Title: Trypsin-released proteins from dispersion-prepared starch granules of mature rice grain (Oryza sativa japonica, Nipponbare) [1-299 of 1199]

Rice endosperm stores its starch as compound grains, clusters of polyhedral granules packed inside amyloplasts. Here, starch granules were prepared by dispersion from de-husked, de-germed mature Nipponbare kernels. The granules were then digested with trypsin to shave off loosely attached surface proteins, which the study calls the distal proteome. These starch granule-associated proteins may include starch-synthesizing enzymes and possible scaffolding elements of the amyloplast.

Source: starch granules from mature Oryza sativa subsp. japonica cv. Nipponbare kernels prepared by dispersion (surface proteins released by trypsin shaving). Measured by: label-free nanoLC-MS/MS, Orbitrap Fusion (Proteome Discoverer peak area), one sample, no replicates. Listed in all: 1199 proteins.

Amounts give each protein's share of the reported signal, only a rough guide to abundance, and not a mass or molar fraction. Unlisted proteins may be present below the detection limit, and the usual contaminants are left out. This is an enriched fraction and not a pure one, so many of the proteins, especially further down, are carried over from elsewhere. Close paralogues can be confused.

1. GLUB4 Glutelin type-B 4: 5.2%
2. Os03g0663800 63 kDa globulin-like protein: 4.4%
3. Os01g0762500 Glutelin: 4.1%
4. GLUA2 Glutelin type-A 2: 3.8%
5. Os03g0793700 Cupincin: 3%
6. GluB1-A Glutelin type-B 1: 3%
7. Os02g0453600 Glutelin: 2.5%
8. Os03g0336100 Cupin family protein, expressed: 2.4%
9. Os03g0427300 Glutelin type-A 3, putative, expressed: 2.2%
10. Os08g0345800 Glucose-1-phosphate adenylyltransferase: 2.1%
11. Os02g0249600 Glutelin: 2.1%
12. AGPL2 Glucose-1-phosphate adenylyltransferase large subunit 2, cytosolic: 1.7%
13. OsJ_35701 Uncharacterized protein: 1.6%
14. Os04g0164900 Pullulanase: 1.6%
15. LOC_Os03g08060 Elongation factor 1-alpha: 1.6%
16. Os02g0202400 Os02g0202400 protein: 1.5%
17. RA5 Seed allergenic protein RA5: 1.5%
18. Os07g0214300 Seed allergenic protein RAG2: 1.5%
19. Os02g0528200 Starch branching enzyme: 1.4%
20. PPDK1 Pyruvate, phosphate dikinase 1, chloroplastic: 1.4%
21. Os06g0133000 Starch synthase, chloroplastic/amyloplastic: 1.4%
22. GLUD1 Glutelin type-D 1: 1.1%
23. Os03g0758100 Alpha-1,4 glucan phosphorylase: 1%
24. BIP1 Heat shock 70 kDa protein BIP1: 0.85%
25. Os10g0464300 AWPM-19-like family protein, expressed: 0.8%
26. Os08g0545200 Os08g0545200 protein: 0.77%
27. Os02g0242600 Glutelin: 0.71%
28. Os01g0760600 Aspartate aminotransferase: 0.66%
29. OSJNBb0061I18.10 Putative alanine aminotransferase: 0.63%
30. NDKR Nucleoside diphosphate kinase 1: 0.63%
31. Os05g0328800 Os05g0328800 protein: 0.6%
32. GAPC3 Glyceraldehyde-3-phosphate dehydrogenase 3, cytosolic: 0.55%
33. Os10g0478200 Malate dehydrogenase: 0.52%
34. RA16 Alpha-amylase/trypsin inhibitor RA16: 0.52%
35. Os05g0111200 Os05g0111200 protein: 0.49%
36. FBA3 Fructose-bisphosphate aldolase 3, cytoplasmic: 0.49%
37. Os07g0638300 1-Cys peroxiredoxin A: 0.47%
38. Os03g0197300 Cupin family protein, expressed: 0.47%
39. SUS2 Sucrose synthase 2: 0.44%
40. Os02g0169300 Phosphoglycerate kinase: 0.41%
41. PDIL1-1 Protein disulfide isomerase-like 1-1: 0.41%
42. Os06g0726400 Os06g0726400 protein: 0.41%
43. SUS3 Sucrose synthase 3: 0.41%
44. TOC75 Protein TOC75, chloroplastic: 0.38%
45. Os09g0553200 UTP--glucose-1-phosphate uridylyltransferase: 0.38%
46. Os10g0563700 Nucleoside diphosphate kinase: 0.36%
47. TIP3-1 Probable aquaporin TIP3-1: 0.33%
48. OsJ_10086 Translocase of chloroplast: 0.33%
49. Os07g0216700 17kDa alpha-amylase/trypsin inhibitor 2: 0.3%
50. Os03g0712700 Os03g0712700 protein: 0.3%
51. Os10g0167300 Enolase: 0.27%
52. Os07g0662500 Elongation factor 1-beta: 0.27%
53. OSJNBb0118P14.11 OJ000315_02.8 protein: 0.27%
54. ATPB ATP synthase subunit beta, mitochondrial: 0.27%
55. Os02g0715400 Os02g0715400 protein: 0.27%
56. HSP16.9A 16.9 kDa class I heat shock protein 1: 0.27%
57. OsJ_26316 lactoylglutathione lyase: 0.26%
58. Os06g0221300 Os06g0221300 protein: 0.25%
59. PDIL1-4 Protein disulfide isomerase-like 1-4: 0.25%
60. Os02g0121300 Peptidyl-prolyl cis-trans isomerase: 0.24%
61. Os04g0510900 Uncharacterized protein: 0.24%
62. ISA1 Isoamylase 1, chloroplastic: 0.23%
63. Os03g0340500 Sucrose synthase: 0.23%
64. OsJ_25616 Uncharacterized protein: 0.23%
65. Os01g0663400 Os01g0663400 protein: 0.22%
66. Os12g0138900 2-isopropylmalate synthase B, putative, expressed: 0.22%
67. OLE18 Oleosin 18 kDa: 0.22%
68. Os01g0147900 Triosephosphate isomerase: 0.21%
69. Os06g0675700 Probable alpha-glucosidase Os06g0675700: 0.2%
70. Os10g0189100 Os10g0189100 protein: 0.2%
71. Os08g0126300 Glyceraldehyde-3-phosphate dehydrogenase: 0.19%
72. Os05g0303000 Uncharacterized protein: 0.18%
73. OSJNBa0033P04.2 Putative rubisco subunit binding-protein alpha subunit (60 kDa chaperonin alpha subunit): 0.18%
74. OLE16 Oleosin 16 kDa: 0.18%
75. PROLM20 Prolamin PPROL 14P: 0.18%
76. RACK1A Small ribosomal subunit protein RACK1z: 0.17%
77. Os05g0438800 Actin: 0.17%
78. OsJ_31997 Protein TIC110, chloroplastic: 0.16%
79. OsJ_10255 Uncharacterized protein: 0.16%
80. OsJ_25077 Stress-response A/B barrel domain-containing protein: 0.16%
81. Os05g0140800 Os05g0140800 protein: 0.16%
82. Os06g0114000 Os06g0114000 protein: 0.15%
83. OsJ_16892 Cupin type-1 domain-containing protein: 0.15%
84. Os01g0133400 Os01g0133400 protein: 0.15%
85. Os01g0265200 Os01g0265200 protein: 0.15%
86. Os09g0324000 Oleosin: 0.15%
87. Os01g0817700 Os01g0817700 protein: 0.15%
88. Os06g0550000 Os06g0550000 protein: 0.14%
89. Os07g0180900 Os07g0180900 protein: 0.14%
90. ADH1 Alcohol dehydrogenase 1: 0.14%
91. OsJ_14740 30S ribosomal protein S11, chloroplastic: 0.14%
92. PDC2 Pyruvate decarboxylase 2: 0.14%
93. Os03g0576700 60S ribosomal protein L13: 0.14%
94. OSJNBa0029H02.21 OSJNBa0029H02.21 protein: 0.14%
95. DHAR1 Probable glutathione S-transferase DHAR1, cytosolic: 0.14%
96. ATPA ATP synthase subunit alpha, mitochondrial: 0.13%
97. TCTP Translationally-controlled tumor protein homolog: 0.13%
98. Os12g0632000 Glycine-rich RNA-binding protein GRP1A, putative, expressed: 0.13%
99. Os08g0430500 G-box binding factor: 0.13%
100. OSJNBa0032G08.18 40S ribosomal protein SA: 0.12%
101. Os08g0187800 Glucose-6-phosphate/phosphate translocator: 0.12%
102. GRXC6 Glutaredoxin-C6: 0.12%
103. Os12g0567700 60S ribosomal protein L2, putative, expressed: 0.12%
104. SODA Superoxide dismutase [Mn], mitochondrial: 0.12%
105. LOC_Os10g35010 Chloroplast inner envelope protein, putative, expressed: 0.12%
106. Os02g0220500 Elongation factor 1-gamma 2: 0.12%
107. OsJ_21756 Elongation factor 1-gamma 2: 0.12%
108. SSII-3 Soluble starch synthase 2-3, chloroplastic/amyloplastic: 0.12%
109. Os04g0583600 Histone H4: 0.12%
110. Os08g0549300 Acyl carrier protein: 0.12%
111. R40C1 Ricin B-like lectin R40C1: 0.12%
112. Os05g0155100 Cytoplasmic ribosomal protein L18: 0.12%
113. OsJ_05968 40S ribosomal protein S24: 0.12%
114. Os05g0573700 Ketol-acid reductoisomerase, chloroplastic: 0.11%
115. Os07g0206500 13 kDa prolamin: 0.11%
116. RPS10-2 Small ribosomal subunit protein eS10y: 0.11%
117. AGPS1 Glucose-1-phosphate adenylyltransferase small subunit 1, chloroplastic/amyloplastic: 0.11%
118. OsJ_20213 Starch synthase, chloroplastic/amyloplastic: 0.11%
119. Os12g0443700 Aminoacyl-tRNA synthase: 0.11%
120. Os05g0574400 Malate dehydrogenase: 0.1%
121. Os07g0188800 Methylmalonate semi-aldehyde dehydrogenase: 0.1%
122. Os08g0116500 Os08g0116500 protein: 0.1%
123. Os09g0498500 Os09g0498500 protein: 0.1%
124. Os06g0668200 Phosphoglycerate kinase: 0.1%
125. Os03g0168100 Late embryogenesis abundant protein, expressed: 0.099%
126. 60SP0 Large ribosomal subunit protein uL10: 0.099%
127. OsJ_30173 Acyl carrier protein: 0.099%
128. GAPC2 Glyceraldehyde-3-phosphate dehydrogenase 2, cytosolic: 0.099%
129. Os07g0609000 Os07g0609000 protein: 0.099%
130. Os12g0464400 Os12g0464400 protein: 0.099%
131. Os06g0559500 Os06g0559500 protein: 0.096%
132. OSJNBa0047E24.27 Putative stress-related protein: 0.096%
133. Os02g0125100 Os02g0125100 protein: 0.096%
134. Os01g0764000 Glutathione S-transferase 2: 0.096%
135. LOC_Os03g31134 Retrotransposon protein, putative, Ty1-copia subclass: 0.093%
136. RPS16A Small ribosomal subunit protein uS9: 0.091%
137. Os03g0796501 Os03g0796501 protein: 0.091%
138. Os03g0756000 60S ribosomal protein L13a-2, putative, expressed: 0.091%
139. Chib3H-h Xylanase inhibitor protein 2: 0.091%
140. Os01g0898500 Patatin: 0.091%
141. Os05g0574500 GTP-binding nuclear protein: 0.091%
142. OsJ_04727 Uncharacterized protein: 0.091%
143. PPDK2 Pyruvate, phosphate dikinase 2: 0.091%
144. Os06g0152100 Profilin LP04: 0.088%
145. Os10g0418000 Probable histone H2A variant 2: 0.085%
146. Os11g0455500 Adenosylhomocysteinase: 0.085%
147. Os06g0247500 Pyrophosphate--fructose 6-phosphate 1-phosphotransferase subunit beta: 0.085%
148. Os05g0567100 Aspartic proteinase oryzasin-1: 0.085%
149. Os05g0151400 Os05g0151400 protein: 0.082%
150. Os11g0451700 Dehydrin family protein, expressed: 0.082%
151. HSP26.7 26.7 kDa heat shock protein, chloroplastic: 0.08%
152. Os02g0622300 Os02g0622300 protein: 0.08%
153. OsJ_28274 60S ribosomal export protein NMD3: 0.08%
154. Os03g0842900 Os03g0842900 protein: 0.08%
155. OsJ_14706 1,4-alpha-glucan branching enzyme: 0.08%
156. FLO7 2-oxoadipate dioxygenase/decarboxylase, chloroplastic/amyloplastic: 0.08%
157. Os11g0210500 Alcohol dehydrogenase 2: 0.08%
158. Os01g0649100 Malate dehydrogenase: 0.077%
159. OsJ_00022 Uncharacterized protein: 0.077%
160. Q53RR4 Uncharacterized protein: 0.077%
161. Os02g0799000 Probable protein phosphatase 2C 27: 0.077%
162. Os01g0969000 Os01g0969000 protein: 0.077%
163. GF14E 14-3-3-like protein GF14-E: 0.074%
164. HSP81-2 Heat shock protein 81-2: 0.074%
165. OSJNBb0011N17.20 OSJNBb0011N17.20 protein: 0.074%
166. Os01g0358400 40S ribosomal protein S4: 0.074%
167. Os08g0117300 Small ribosomal subunit protein uS15y: 0.074%
168. OsJ_14665 Calnexin: 0.074%
169. Os12g0277500 60 kDa chaperonin alpha subunit: 0.074%
170. RIC1 Ras-related protein RIC1: 0.074%
171. Os02g0519900 Elongation factor 2: 0.071%
172. Os11g0602501 Os11g0602500 protein: 0.071%
173. Os05g0169100 60s ribosomal protein: 0.071%
174. A1YQE8 Prolamin: 0.071%
175. Os06g0486800 Formate dehydrogenase 1, mitochondrial: 0.071%
176. H2B.5 Histone H2B.5: 0.071%
177. OsJ_26511 Uncharacterized protein: 0.069%
178. Os09g0438700 Chaperonin: 0.069%
179. Os04g0462500 G-box binding factor: 0.069%
180. Os03g0577000 40S ribosomal protein S3, putative, expressed: 0.069%
181. OsJ_13042 S5 DRBM domain-containing protein: 0.066%
182. ACLB-1 ATP-citrate synthase beta chain protein 1: 0.066%
183. Os04g0598200 OSJNba0093F12.16 protein: 0.066%
184. Os05g0268500 Carboxypeptidase: 0.066%
185. AGPL1 Glucose-1-phosphate adenylyltransferase large subunit 1, chloroplastic/amyloplastic: 0.066%
186. Os12g0235800 Argininosuccinate synthase, chloroplast, putative, expressed: 0.066%
187. Os03g0726100 Tubulin alpha chain: 0.066%
188. OsJ_10480 Uncharacterized protein: 0.063%
189. TRXH Thioredoxin H1: 0.063%
190. OsJ_18721 Uncharacterized protein: 0.063%
191. Os02g0478600 Os02g0478600 protein: 0.063%
192. RPL7A-1 Large ribosomal subunit protein eL8z: 0.063%
193. RPS20 Small ribosomal subunit protein uS10: 0.063%
194. OsJ_06956 Ribonuclease: 0.063%
195. CAM3 Calmodulin-3: 0.063%
196. OsJ_23579 Uncharacterized protein: 0.063%
197. Os01g0866100 Actin-7: 0.063%
198. Os09g0440300 Aldehyde dehydrogenase: 0.063%
199. Os03g0408300 60S ribosomal protein L27a-3, putative, expressed: 0.06%
200. OsJ_25120 Translation elongation factor EF1B beta/delta subunit guanine nucleotide exchange domain-containing protein: 0.06%
201. Os07g0219400 13 kDa prolamin: 0.06%
202. PDIL2-3 Protein disulfide isomerase-like 2-3: 0.06%
203. Os08g0321000 Os08g0321000 protein: 0.06%
204. Os05g0155601 Importin subunit alpha-1b: 0.06%
205. Os01g0666900 60S ribosomal protein L18a: 0.06%
206. Os10g0456600 Os10g0456600 protein: 0.06%
207. Os09g0413500 60S ribosomal protein L34: 0.06%
208. RASI Alpha-amylase/subtilisin inhibitor: 0.06%
209. Os03g0579300 Ribosomal protein L19: 0.058%
210. RPL9 Large ribosomal subunit protein uL6: 0.058%
211. FBA1 Fructose-bisphosphate aldolase 1, cytoplasmic: 0.058%
212. OsJ_06480 Ribosomal protein: 0.058%
213. PIP2-1 Probable aquaporin PIP2-1: 0.058%
214. Os06g0270900 Aldehyde dehydrogenase ALDH2b: 0.058%
215. Os02g0236000 Aspartate aminotransferase: 0.058%
216. Os10g0411800 40S ribosomal protein S17-4, putative, expressed: 0.055%
217. ACT1 Actin-1: 0.055%
218. NAP1;1 Nucleosome assembly protein 1;1: 0.055%
219. CLPB1 Chaperone protein ClpB1: 0.055%
220. OsJ_07636 ATP-dependent Clp protease proteolytic subunit: 0.052%
221. Os03g0182600 Os03g0182600 protein: 0.052%
222. Os09g0249700 Os09g0249700 protein: 0.052%
223. Os08g0502400 Os08g0502400 protein: 0.052%
224. OsJ_22671 Endoplasmin homolog: 0.052%
225. Os01g0180800 70 kDa heat shock protein: 0.052%
226. VDAC5 Mitochondrial outer membrane protein porin 5: 0.052%
227. Os02g0250600 Os02g0250600 protein: 0.052%
228. Os02g0821800 Os02g0821800 protein: 0.052%
229. OsJ_09896 Translocon Sec61/SecY plug domain-containing protein: 0.052%
230. Os06g0196900 Chaperonin: 0.052%
231. Os06g0503400 Reticulon-like protein: 0.049%
232. TUBB5 Tubulin beta-5 chain: 0.049%
233. CATA Catalase isozyme A: 0.049%
234. Os03g0157900 Phosphoserine aminotransferase: 0.049%
235. AGD2 Probable LL-diaminopimelate aminotransferase, chloroplastic: 0.049%
236. P0724B10.38 Os02g0704800 protein: 0.049%
237. Os10g0170200 40S ribosomal protein S20, putative, expressed: 0.049%
238. Os09g0502100 VWA domain containing protein: 0.049%
239. SPP Stromal processing peptidase, chloroplastic: 0.049%
240. OsJ_34910 Clathrin heavy chain: 0.049%
241. Os03g0248600 Enolase 2, putative, expressed: 0.047%
242. OsJ_03898 Non-green plastid inner envelope membrane protein: 0.047%
243. Os03g0296400 Eukaryotic translation initiation factor 2 alpha subunit family protein, expressed: 0.047%
244. Os02g0655300 3-isopropylmalate dehydratase, small subunit-like: 0.047%
245. Os08g0117200 Os08g0117200 protein: 0.047%
246. Os07g0529000 Isocitrate lyase: 0.047%
247. Os04g0386600 OSJNBa0044M19.9 protein: 0.047%
248. Os04g0390800 Os04g0390800 protein: 0.047%
249. MS Malate synthase: 0.047%
250. Os02g0591700 60S ribosomal protein L6: 0.047%
251. UAM1 UDP-arabinopyranose mutase 1: 0.047%
252. Os03g0297100 40S ribosomal protein S7: 0.047%
253. OsJ_16441 Uncharacterized protein: 0.047%
254. RPS3A Small ribosomal subunit protein eS1: 0.047%
255. HXK6 Hexokinase-6: 0.047%
256. Os09g0513000 Os09g0513000 protein: 0.044%
257. Os01g0270100 Cysteine proteinase inhibitor 12: 0.044%
258. Os07g0574800 Tubulin alpha chain: 0.044%
259. Os11g0703900 DnaK-type molecular chaperone hsp70-rice: 0.044%
260. Os05g0329400 Os05g0329400 protein: 0.044%
261. Os01g0231700 Os01g0231700 protein: 0.044%
262. Os12g0145100 Os12g0145100 protein: 0.044%
263. OsJ_29732 Histidine kinase/HSP90-like ATPase domain-containing protein: 0.044%
264. Os09g0465600 Glucose-6-phosphate isomerase: 0.044%
265. Os04g0419600 Os04g0419600 protein: 0.044%
266. OsJ_00311 Uncharacterized protein: 0.044%
267. BAS1 2-Cys peroxiredoxin BAS1, chloroplastic: 0.044%
268. GLN1-3 Glutamine synthetase cytosolic isozyme 1-3: 0.044%
269. OsJ_19501 60S ribosomal protein L35a: 0.044%
270. OsJ_29904 Uncharacterized protein: 0.044%
271. Os10g0528400 Glutathione S-transferase GSTU6, putative, expressed: 0.044%
272. OsJ_34931 E1 ubiquitin-activating enzyme: 0.044%
273. Os03g0405900 Probable nucleoredoxin 1-2: 0.044%
274. CLPB2 Chaperone protein ClpB2, chloroplastic: 0.044%
275. Os08g0320400 Putative indole-3-glycerol phosphate synthase: 0.044%
276. Os03g0171900 Alanine-glyoxylate aminotransferase 2, mitochondrial, putative, expressed: 0.044%
277. Os03g0760700 Aspartate-semialdehyde dehydrogenase family protein, expressed: 0.044%
278. Os05g0350500 Os05g0350500 protein: 0.041%
279. Os09g0446800 Os09g0446800 protein: 0.041%
280. Os02g0595700 Elongation factor Tu: 0.041%
281. Os03g0305500 Argininosuccinate lyase: 0.041%
282. Os05g0157200 Os05g0157200 protein: 0.041%
283. Os05g0459900 60S ribosomal protein L36: 0.041%
284. OsJ_20583 Alpha/beta hydrolase fold-3 domain-containing protein: 0.041%
285. AT9 Acyl transferase 9: 0.041%
286. Os12g0409000 Serine hydroxymethyltransferase: 0.041%
287. OsJ_12934 40S ribosomal protein S18: 0.041%
288. Os02g0797500 Aspartate aminotransferase: 0.038%
289. Os01g0916400 Os01g0916400 protein: 0.038%
290. Os06g0141400 Uncharacterized protein: 0.038%
291. OsJ_15539 Armadillo-like repeats domain-containing protein: 0.038%
292. Os04g0650800 D-3-phosphoglycerate dehydrogenase: 0.038%
293. Os02g0510200 Acetolactate synthase: 0.038%
294. Os01g0874700 Cytosolic factor-like protein: 0.038%
295. OsJ_19397 Ribosomal eL28/Mak16 domain-containing protein: 0.038%
296. Os07g0674200 Os07g0674200 protein: 0.038%
297. Os06g0326400 Pyrophosphate--fructose 6-phosphate 1-phosphotransferase subunit alpha: 0.038%
298. HEMB Delta-aminolevulinic acid dehydratase, chloroplastic: 0.038%
299. Os05g0373700 Nascent polypeptide associated complex alpha chain: 0.038%

Seed storage proteins lead the list: several glutelins, a 63 kDa globulin-like protein and cupincin. Close behind come enzymes of starch synthesis such as ADP-glucose pyrophosphorylase subunits, pullulanase, starch branching enzyme, starch synthase and alpha-glucan phosphorylase. Because the granules come from crudely processed mature endosperm, the storage proteins and cytosolic glycolytic enzymes may partly reflect adhering endosperm material rather than true association with the granule.